**PA4130 – Probable sulfite or nitrite reductase, Pseudomonas aeruginosa**

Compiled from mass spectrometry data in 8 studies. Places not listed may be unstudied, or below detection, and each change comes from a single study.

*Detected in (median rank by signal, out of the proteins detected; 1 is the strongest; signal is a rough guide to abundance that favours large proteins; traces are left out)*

  cultured cells | no. 900 of 3300 (7 studies, 160 to 1500)
  cultured cells (Pseudomonas aeruginosa with Pseudomonas phage WCHPA-P1) | no. 1000 of 3400 (1 study)
  cultured cells (Pseudomonas aeruginosa with Pseudomonas phage phiKZ) | no. 1400 of 3300 (1 study)

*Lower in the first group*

  Pseudomonas aeruginosa clinical isolate LESB58 grown in cation-adjusted Mueller-Hinton broth | hydrogen peroxide (2 h) vs untreated 2 h control | 5.2× (n=4)
  Pseudomonas aeruginosa cultured in LB medium to early stationary phase | oxaborole-resistant mutant 11 vs wild type | 2.1× (n=4)